Title: XP_017296464.1 (60S ribosomal protein L22 isoform X2) in Kryptolebias marmoratus

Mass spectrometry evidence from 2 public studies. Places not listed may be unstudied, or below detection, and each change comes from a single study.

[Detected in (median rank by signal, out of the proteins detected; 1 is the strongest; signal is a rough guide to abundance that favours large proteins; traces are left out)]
liver; rank 380 of 800 (1 study)
forebrain; rank 540 of 1200 (1 study)
brain; rank 500 of 810 (1 study)